== Schizosaccharomyces pombe pab2 Polyadenylate-binding protein 2 ==

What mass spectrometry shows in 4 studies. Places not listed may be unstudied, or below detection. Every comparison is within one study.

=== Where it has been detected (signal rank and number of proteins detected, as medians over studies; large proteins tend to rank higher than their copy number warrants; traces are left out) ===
• cultured cells — no. 1300 of 3000 (2 studies, 1200 to 1400)

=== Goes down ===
• fission yeast p41-nmt1:slp1 cells grown in EMM | thiamine (6 h, slp1 repression) vs 0 h | 1.7-fold (n=4)
• culture medium of Schizosaccharomyces pombe cells grown in defined synthetic medium for 12 h | phosphate starvation for 12 h vs phosphate-replete medium | 1.6-fold (n=3)